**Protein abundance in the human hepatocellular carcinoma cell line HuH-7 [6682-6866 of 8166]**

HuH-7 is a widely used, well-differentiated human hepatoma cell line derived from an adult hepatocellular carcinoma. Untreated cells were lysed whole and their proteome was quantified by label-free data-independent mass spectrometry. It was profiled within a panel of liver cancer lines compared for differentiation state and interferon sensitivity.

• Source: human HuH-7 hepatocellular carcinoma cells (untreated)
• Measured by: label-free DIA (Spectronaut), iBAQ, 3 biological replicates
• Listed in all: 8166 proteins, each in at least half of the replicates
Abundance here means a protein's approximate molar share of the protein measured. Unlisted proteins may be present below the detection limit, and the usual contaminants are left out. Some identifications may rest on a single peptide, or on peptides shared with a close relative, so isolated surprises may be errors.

| rank | gene | accession | protein | amount (ppm) |
| --- | --- | --- | --- | --- |
| 6682 | MBD4 | O95243 | Methyl-CpG-binding domain protein 4 | 1.2 |
| 6683 | ERBB3 | P21860 | Receptor tyrosine-protein kinase erbB-3 | 1.2 |
| 6684 | CUL7 | Q14999 | Cullin-7 | 1.2 |
| 6685 | ILRUN | Q9H6K1 | Protein ILRUN | 1.2 |
| 6686 | RBL1 | P28749 | Retinoblastoma-like protein 1 | 1.2 |
| 6687 | SLC27A1 | Q6PCB7 | Long-chain fatty acid transport protein 1 | 1.2 |
| 6688 | PLEKHG2 | Q9H7P9 | Pleckstrin homology domain-containing family G member 2 | 1.2 |
| 6689 | NSMCE3 | Q96MG7 | Non-structural maintenance of chromosomes element 3 homolog | 1.2 |
| 6690 | HAUS7 | Q99871 | HAUS augmin-like complex subunit 7 | 1.1 |
| 6691 | TAF1 | P21675 | Transcription initiation factor TFIID subunit 1 | 1.1 |
| 6692 | STRADA | Q7RTN6 | STE20-related kinase adapter protein alpha | 1.1 |
| 6693 | DOCK6 | Q96HP0 | Dedicator of cytokinesis protein 6 | 1.1 |
| 6694 | MCOLN1 | Q9GZU1 | Mucolipin-1 | 1.1 |
| 6695 | WWC2 | Q6AWC2 | Protein WWC2 | 1.1 |
| 6696 | KDSR | Q06136 | 3-ketodihydrosphingosine reductase | 1.1 |
| 6697 | RNF128 | Q8TEB7 | E3 ubiquitin-protein ligase RNF128 | 1.1 |
| 6698 | KIF16B | Q96L93 | Kinesin-like protein KIF16B | 1.1 |
| 6699 | LIN54 | Q6MZP7 | Protein lin-54 homolog | 1.1 |
| 6700 | TNIP1 | Q15025 | TNFAIP3-interacting protein 1 | 1.1 |
| 6701 | LRRC14 | Q15048 | Leucine-rich repeat-containing protein 14 | 1.1 |
| 6702 | DNAJC14 | Q6Y2X3 | DnaJ homolog subfamily C member 14 | 1.1 |
| 6703 | CYP4F11 | Q9HBI6 | Cytochrome P450 4F11 | 1.1 |
| 6704 | EMSY | Q7Z589 | BRCA2-interacting transcriptional repressor EMSY | 1.1 |
| 6705 | GRAMD4 | Q6IC98 | GRAM domain-containing protein 4 | 1.1 |
| 6706 | GRPEL2 | Q8TAA5 | GrpE protein homolog 2, mitochondrial | 1.1 |
| 6707 | LRRC8C | Q8TDW0 | Volume-regulated anion channel subunit LRRC8C | 1.1 |
| 6708 | ITPKC | Q96DU7 | Inositol-trisphosphate 3-kinase C | 1.1 |
| 6709 | EDRF1 | Q3B7T1 | Erythroid differentiation-related factor 1 | 1.1 |
| 6710 | EHBP1L1 | Q8N3D4 | EH domain-binding protein 1-like protein 1 | 1.1 |
| 6711 | PRMT9 | Q6P2P2 | Protein arginine N-methyltransferase 9 | 1.1 |
| 6712 | SLX4 | Q8IY92 | Structure-specific endonuclease subunit SLX4 | 1.1 |
| 6713 | EPB41L1 | Q9H4G0 | Band 4.1-like protein 1 | 1.1 |
| 6714 | UBASH3B | Q8TF42 | Ubiquitin-associated and SH3 domain-containing protein B | 1.1 |
| 6715 | PIBF1 | Q8WXW3 | Progesterone-induced-blocking factor 1 | 1.1 |
| 6716 | TSC1 | Q92574 | Hamartin | 1.1 |
| 6717 | INTS8 | Q75QN2 | Integrator complex subunit 8 | 1.1 |
| 6718 | RFXAP | O00287 | Regulatory factor X-associated protein | 1.1 |
| 6719 | TUT7 | Q5VYS8 | Terminal uridylyltransferase 7 | 1.1 |
| 6720 | LCK | P06239 | Tyrosine-protein kinase Lck | 1.1 |
| 6721 | PIK3CA | P42336 | Phosphatidylinositol 4,5-bisphosphate 3-kinase catalytic subunit alpha isoform | 1.1 |
| 6722 | MCRS1 | Q96EZ8 | Microspherule protein 1 | 1.1 |
| 6723 | SH3PXD2A | Q5TCZ1 | SH3 and PX domain-containing protein 2A | 1.1 |
| 6724 | HOOK2 | Q96ED9 | Protein Hook homolog 2 | 1.1 |
| 6725 | SH2B1 | Q9NRF2 | SH2B adapter protein 1 | 1.1 |
| 6726 | SH3BP5L | Q7L8J4 | SH3 domain-binding protein 5-like | 1.1 |
| 6727 | STS | P08842 | Steryl-sulfatase | 1.1 |
| 6728 | APOBEC3F | Q8IUX4 | DNA dC->dU-editing enzyme APOBEC-3F | 1.1 |
| 6729 | TWNK | Q96RR1 | Twinkle mtDNA helicase | 1.1 |
| 6730 | SOX6 | P35712 | Transcription factor SOX-6 | 1.1 |
| 6731 | TRAF6 | Q9Y4K3 | TNF receptor-associated factor 6 | 1.1 |
| 6732 | USF2 | Q15853 | Upstream stimulatory factor 2 | 1.1 |
| 6733 | CPB2 | Q96IY4 | Carboxypeptidase B2 | 1.1 |
| 6734 | TFPT | P0C1Z6 | TCF3 fusion partner | 1.1 |
| 6735 | SETD2 | Q9BYW2 | Histone-lysine N-methyltransferase SETD2 | 1.1 |
| 6736 | PIKFYVE | Q9Y2I7 | 1-phosphatidylinositol 3-phosphate 5-kinase | 1.1 |
| 6737 | RPL10L | Q96L21 | Ribosomal protein uL16-like | 1.1 |
| 6738 | TGFBR3 | Q03167 | Transforming growth factor beta receptor type 3 | 1.1 |
| 6739 | STK11IP | Q8N1F8 | Serine/threonine-protein kinase 11-interacting protein | 1.1 |
| 6740 | SLC20A1 | Q8WUM9 | Sodium-dependent phosphate transporter 1 | 1.1 |
| 6741 | TCF7L2 | Q9NQB0 | Transcription factor 7-like 2 | 1.1 |
| 6742 | SP4 | Q02446 | Transcription factor Sp4 | 1.1 |
| 6743 | TYW1 | Q9NV66 | S-adenosyl-L-methionine-dependent tRNA 4-demethylwyosine synthase TYW1 | 1.1 |
| 6744 | DMXL2 | Q8TDJ6 | DmX-like protein 2 | 1.1 |
| 6745 | DOCK1 | Q14185 | Dedicator of cytokinesis protein 1 | 1.1 |
| 6746 | PFKFB2 | O60825 | 6-phosphofructo-2-kinase/fructose-2,6-bisphosphatase 2 | 1.1 |
| 6747 | TRAF4 | Q9BUZ4 | TNF receptor-associated factor 4 | 1.1 |
| 6748 | TMEM161A | Q9NX61 | Transmembrane protein 161A | 1.1 |
| 6749 | FAM184A | Q8NB25 | Protein FAM184A | 1.1 |
| 6750 | GDPGP1 | Q6ZNW5 | GDP-D-glucose phosphorylase 1 | 1.1 |
| 6751 | WDR37 | Q9Y2I8 | WD repeat-containing protein 37 | 1.1 |
| 6752 | RABGAP1L | Q5R372 | Rab GTPase-activating protein 1-like | 1.1 |
| 6753 | CCNL1 | Q9UK58 | Cyclin-L1 | 1.1 |
| 6754 | MYO5B | Q9ULV0 | Unconventional myosin-Vb | 1.1 |
| 6755 | STK11 | Q15831 | Serine/threonine-protein kinase STK11 | 1.1 |
| 6756 | EAPP | Q56P03 | E2F-associated phosphoprotein | 1.1 |
| 6757 | SLC4A4 | Q9Y6R1 | Electrogenic sodium bicarbonate cotransporter 1 | 1.1 |
| 6758 | MAP3K4 | Q9Y6R4 | Mitogen-activated protein kinase kinase kinase 4 | 1.1 |
| 6759 | HDAC4 | P56524 | Histone deacetylase 4 | 1.1 |
| 6760 | BCL3 | P20749 | B-cell lymphoma 3 protein | 1.1 |
| 6761 | SETDB2 | Q96T68 | Histone-lysine N-methyltransferase SETDB2 | 1.1 |
| 6762 | TMEM120A | Q9BXJ8 | Transmembrane protein 120A | 1.1 |
| 6763 | ZNF813 | Q6ZN06 | Zinc finger protein 813 | 1.1 |
| 6764 | OSTM1 | Q86WC4 | Osteopetrosis-associated transmembrane protein 1 | 1.1 |
| 6765 | TNFRSF21 | O75509 | Tumor necrosis factor receptor superfamily member 21 | 1.1 |
| 6766 | SLC43A3 | Q8NBI5 | Equilibrative nucleobase transporter 1 | 1.1 |
| 6767 | COLEC12 | Q5KU26 | Collectin-12 | 1.1 |
| 6768 | SNX13 | Q9Y5W8 | Sorting nexin-13 | 1.1 |
| 6769 | YAE1 | Q9NRH1 | Protein YAE1 homolog | 1.1 |
| 6770 | MTF2 | Q9Y483 | Metal-response element-binding transcription factor 2 | 1.1 |
| 6771 | ERO1B | Q86YB8 | ERO1-like protein beta | 1.1 |
| 6772 | FARS2 | O95363 | Phenylalanine--tRNA ligase, mitochondrial | 1.1 |
| 6773 | RGP1 | Q92546 | RAB6A-GEF complex partner protein 2 | 1.1 |
| 6774 | RASA3 | Q14644 | Ras GTPase-activating protein 3 | 1 |
| 6775 | TSPYL2 | Q9H2G4 | Testis-specific Y-encoded-like protein 2 | 1 |
| 6776 | SAMD4A | Q9UPU9 | Protein Smaug homolog 1 | 1 |
| 6777 | SLC1A3 | P43003 | Excitatory amino acid transporter 1 | 1 |
| 6778 | NR2F2 | P24468 | COUP transcription factor 2 | 1 |
| 6779 | SIN3B | O75182 | Paired amphipathic helix protein Sin3b | 1 |
| 6780 | SMG6 | Q86US8 | Telomerase-binding protein EST1A | 1 |
| 6781 | KIF20B | Q96Q89 | Kinesin-like protein KIF20B | 1 |
| 6782 | PTPN3 | P26045 | Tyrosine-protein phosphatase non-receptor type 3 | 1 |
| 6783 | FPGS | Q05932 | Folylpolyglutamate synthase, mitochondrial | 1 |
| 6784 | TATDN3 | Q17R31 | Deoxyribonuclease TATDN3 | 1 |
| 6785 | SNED1 | Q8TER0 | Sushi, nidogen and EGF-like domain-containing protein 1 | 1 |
| 6786 | LRRC41 | Q15345 | Leucine-rich repeat-containing protein 41 | 1 |
| 6787 | AP4M1 | O00189 | AP-4 complex subunit mu-1 | 1 |
| 6788 | AGO3 | Q9H9G7 | Protein argonaute-3 | 1 |
| 6789 | CAMKK1 | Q8N5S9 | Calcium/calmodulin-dependent protein kinase kinase 1 | 1 |
| 6790 | CYP4F12 | Q9HCS2 | Cytochrome P450 4F12 | 1 |
| 6791 | ABLIM3 | O94929 | Actin-binding LIM protein 3 | 1 |
| 6792 | CASP10 | Q92851 | Caspase-10 | 1 |
| 6793 | KDM3A | Q9Y4C1 | Lysine-specific demethylase 3A | 1 |
| 6794 | SERPINI1 | Q99574 | Neuroserpin | 1 |
| 6795 | SCNM1 | Q9BWG6 | Sodium channel modifier 1 | 1 |
| 6796 | ARHGDIB | P52566 | Rho GDP-dissociation inhibitor 2 | 1 |
| 6797 | RFTN2 | Q52LD8 | Raftlin-2 | 1 |
| 6798 | SMURF1 | Q9HCE7 | E3 ubiquitin-protein ligase SMURF1 | 1 |
| 6799 | ANK3 | Q12955 | Ankyrin-3 | 1 |
| 6800 | PAFAH2 | Q99487 | Platelet-activating factor acetylhydrolase 2, cytoplasmic | 1 |
| 6801 | C11orf52 | Q96A22 | Uncharacterized protein C11orf52 | 1 |
| 6802 | MCM10 | Q7L590 | Protein MCM10 homolog | 1 |
| 6803 | ANKRD44 | Q8N8A2 | Serine/threonine-protein phosphatase 6 regulatory ankyrin repeat subunit B | 1 |
| 6804 | TMEM35B | Q8NCS4 | Transmembrane protein 35B | 1 |
| 6805 | MEF2C | Q06413 | Myocyte-specific enhancer factor 2C | 1 |
| 6806 | BIRC3 | Q13489 | Baculoviral IAP repeat-containing protein 3 | 1 |
| 6807 | ATRIP | Q8WXE1 | ATR-interacting protein | 1 |
| 6808 | CNNM4 | Q6P4Q7 | Metal transporter CNNM4 | 1 |
| 6809 | GATAD1 | Q8WUU5 | GATA zinc finger domain-containing protein 1 | 1 |
| 6810 | PPP1R37 | O75864 | Protein phosphatase 1 regulatory subunit 37 | 1 |
| 6811 | GALNT6 | Q8NCL4 | Polypeptide N-acetylgalactosaminyltransferase 6 | 1 |
| 6812 | DKK1 | O94907 | Dickkopf-related protein 1 | 1 |
| 6813 | RAD17 | O75943 | Cell cycle checkpoint protein RAD17 | 1 |
| 6814 | PICK1 | Q9NRD5 | PRKCA-binding protein | 1 |
| 6815 | DONSON | Q9NYP3 | Protein downstream neighbor of Son | 1 |
| 6816 | KIFAP3 | Q92845 | Kinesin-associated protein 3 | 1 |
| 6817 | GLIPR1 | P48060 | Glioma pathogenesis-related protein 1 | 1 |
| 6818 | OTC | P00480 | Ornithine transcarbamylase, mitochondrial | 1 |
| 6819 | C6orf89 | Q6UWU4 | Bombesin receptor-activated protein C6orf89 | 0.99 |
| 6820 | CPTP | Q5TA50 | Ceramide-1-phosphate transfer protein | 0.99 |
| 6821 | RFXANK | O14593 | DNA-binding protein RFXANK | 0.99 |
| 6822 | CGAS | Q8N884 | Cyclic GMP-AMP synthase | 0.99 |
| 6823 | TAF9B | Q9HBM6 | Transcription initiation factor TFIID subunit 9B | 0.99 |
| 6824 | LCAT | P04180 | Phosphatidylcholine-sterol acyltransferase | 0.99 |
| 6825 | DOCK5 | Q9H7D0 | Dedicator of cytokinesis protein 5 | 0.99 |
| 6826 | DUSP14 | O95147 | Dual specificity protein phosphatase 14 | 0.99 |
| 6827 | CRYM | Q14894 | Ketimine reductase mu-crystallin | 0.99 |
| 6828 | PSRC1 | Q6PGN9 | Proline/serine-rich coiled-coil protein 1 | 0.98 |
| 6829 | FRYL | O94915 | Protein furry homolog-like | 0.98 |
| 6830 | SREBF2 | Q12772 | Sterol regulatory element-binding protein 2 | 0.98 |
| 6831 | SLC6A6 | P31641 | Sodium- and chloride-dependent taurine transporter | 0.98 |
| 6832 | METTL17 | Q9H7H0 | Ribosome assembly protein METTL17, mitochondrial | 0.98 |
| 6833 | ADAT2 | Q7Z6V5 | tRNA-specific adenosine deaminase 2 | 0.98 |
| 6834 | GZF1 | Q9H116 | GDNF-inducible zinc finger protein 1 | 0.98 |
| 6835 | GNA12 | Q03113 | Guanine nucleotide-binding protein subunit alpha-12 | 0.98 |
| 6836 | LRP10 | Q7Z4F1 | Low-density lipoprotein receptor-related protein 10 | 0.98 |
| 6837 | CHCHD7 | Q9BUK0 | Coiled-coil-helix-coiled-coil-helix domain-containing protein 7 | 0.98 |
| 6838 | EPC1 | Q9H2F5 | Enhancer of polycomb homolog 1 | 0.98 |
| 6839 | ESPL1 | Q14674 | Separin | 0.97 |
| 6840 | SMAGP | Q0VAQ4 | Small cell adhesion glycoprotein | 0.97 |
| 6841 | LETMD1 | Q6P1Q0 | LETM1 domain-containing protein 1 | 0.97 |
| 6842 | DIP2A | Q14689 | Disco-interacting protein 2 homolog A | 0.97 |
| 6843 | TAS2R1 | Q9NYW7 | Taste receptor type 2 member 1 | 0.97 |
| 6844 | TNFRSF10A | O00220 | Tumor necrosis factor receptor superfamily member 10A | 0.97 |
| 6845 | ALDH8A1 | Q9H2A2 | 2-aminomuconic semialdehyde dehydrogenase | 0.97 |
| 6846 | CPN2 | P22792 | Carboxypeptidase N subunit 2 | 0.97 |
| 6847 | DENND3 | A2RUS2 | DENN domain-containing protein 3 | 0.97 |
| 6848 | XRCC3 | O43542 | DNA repair protein XRCC3 | 0.97 |
| 6849 | RNF115 | Q9Y4L5 | E3 ubiquitin-protein ligase RNF115 | 0.97 |
| 6850 | ITPR3 | Q14573 | Inositol 1,4,5-trisphosphate-gated calcium channel ITPR3 | 0.96 |
| 6851 | ACP6 | Q9NPH0 | Lysophosphatidic acid phosphatase type 6 | 0.96 |
| 6852 | LMF1 | Q96S06 | Lipase maturation factor 1 | 0.96 |
| 6853 | KMT2D | O14686 | Histone-lysine N-methyltransferase 2D | 0.96 |
| 6854 | OCC1 | Q8TAD7 | Overexpressed in colon carcinoma 1 protein | 0.96 |
| 6855 | CP | P00450 | Ceruloplasmin | 0.96 |
| 6856 | PENK | P01210 | Proenkephalin-A | 0.95 |
| 6857 | C3orf33 | Q6P1S2 | Protein C3orf33 | 0.95 |
| 6858 | TBC1D12 | O60347 | TBC1 domain family member 12 | 0.95 |
| 6859 | PAGR1 | Q9BTK6 | PAXIP1-associated glutamate-rich protein 1 | 0.95 |
| 6860 | BRDT | Q58F21 | Bromodomain testis-specific protein | 0.95 |
| 6861 | MRTFA | Q969V6 | Myocardin-related transcription factor A | 0.95 |
| 6862 | TUBGCP6 | Q96RT7 | Gamma-tubulin complex component 6 | 0.95 |
| 6863 | LATS1 | O95835 | Serine/threonine-protein kinase LATS1 | 0.94 |
| 6864 | RRN3 | Q9NYV6 | RNA polymerase I-specific transcription initiation factor RRN3 | 0.94 |
| 6865 | TBC1D25 | Q3MII6 | TBC1 domain family member 25 | 0.94 |
| 6866 | TSPAN7 | P41732 | Tetraspanin-7 | 0.94 |